**Mks1, Tectonic-like complex member MKS1, Mus musculus [Q5SW45]**

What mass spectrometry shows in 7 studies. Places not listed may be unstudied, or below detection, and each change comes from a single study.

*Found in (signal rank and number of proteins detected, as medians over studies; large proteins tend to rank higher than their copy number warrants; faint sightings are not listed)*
- brain endothelial cells — no. 3900 of 7200 (1 study)
- retina — no. 4300 of 7300 (1 study)
- pancreatic islets — no. 5500 of 8500 (2 studies, 5400 to 5500)
- MIN6 cells — no. 5500 of 8300 (1 study)

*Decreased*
- early diplotene vs late pachytene spermatocytes [sorted male germ cells from mouse testis]: 1.5× (n=3)

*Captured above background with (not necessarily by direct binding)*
- Advillin-Cre TurboID vs Cre-negative control, both given biotin water [streptavidin pull-downs from plantar paw skin of adult mice fed biotin water]: 2.1× (n=9)